Lipid changes in human MDA-MB-468 breast cancer cells after 48 h in homocysteine medium (negative-ion LC-MS)

MDA-MB-468 breast cancer cells are methionine-dependent: replacing methionine with homocysteine starves them of the methyl donor S-adenosylmethionine and halts their growth. Cells were switched from 100 µM methionine medium to 370 µM homocysteine medium for 48 hours and compared with cells harvested in methionine medium at the start. Lipids were measured by reversed-phase LC-QTOF mass spectrometry in negative ion mode.

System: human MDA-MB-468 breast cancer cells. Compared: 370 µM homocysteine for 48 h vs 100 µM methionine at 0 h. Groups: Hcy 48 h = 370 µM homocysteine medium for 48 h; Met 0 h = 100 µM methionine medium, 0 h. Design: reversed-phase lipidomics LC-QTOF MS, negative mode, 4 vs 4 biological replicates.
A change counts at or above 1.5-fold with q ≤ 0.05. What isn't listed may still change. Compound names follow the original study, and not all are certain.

Of 113 compounds compared, 18 were higher and 23 lower in “Hcy 48 h” than in “Met 0 h”.

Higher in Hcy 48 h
compound,fold_change,q
Cer 36:1;O2,2x,3e-09
Cer 38:1;O2,2x,4e-10
SM 42:1;O2,2x,5e-10
Cer 40:1;O2,1.9x,2e-09
PE P-36:1,1.8x,4e-08
GlcCer 40:1;O2,1.8x,1e-08
GlcCer 34:1;O2,1.7x,5e-05
Cer 44:1;O2,1.7x,6e-07
PE P-40:5,1.7x,3e-08
PC P-36:0,1.7x,7e-08
PE P-40:6,1.7x,4e-06
SM 40:1;O2,1.6x,5e-09
PC 36:1,1.6x,1e-08
Cer 39:1;O2,1.5x,7e-06
GlcCer 38:1;O2,1.5x,3e-06
PE 38:1,1.5x,1e-07
PE P-34:2,1.5x,6e-08
LPE 20:4,1.5x,0.007

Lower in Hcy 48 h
molecule,fold_change,q
PG 34:2,4.4x,3e-12
PI 34:2,3.5x,3e-12
PE 34:2,2.7x,2e-08
PI 38:5,2.7x,8e-11
PI 36:2,2.5x,6e-11
PC 33:2,2.3x,3e-09
PC 38:2,2.2x,2e-10
PC 34:2,2x,5e-09
PG 36:3,1.9x,2e-08
PC 36:3,1.9x,3e-09
PC P-34:1,1.9x,8e-08
PE 36:3,1.8x,5e-09
PI 32:1,1.7x,2e-08
SM 32:1;O2,1.7x,6e-09
PG 40:7,1.6x,5e-06
PC 32:0,1.6x,2e-07
SM 42:3;O2,1.6x,1e-07
PE 35:2,1.6x,1e-07
PC 35:2,1.6x,6e-07
PC 36:2,1.5x,1e-06
PE 36:2,1.5x,6e-07
PC 38:5,1.5x,6e-07
PG 34:1,1.5x,2e-08

Ceramides, glucosylceramides, the sphingomyelins SM 40:1 and 42:1 and several ethanolamine plasmalogens rise. Many of the falling species carry two double bonds (PG, PI, PE and PC 34:2, and PC 36:2, 38:2 and 33:2), suggesting depletion of linoleate-type acyl chains. The reference is time-zero cells without a time-matched methionine culture, so two days of culture and growth arrest are mixed into the comparison.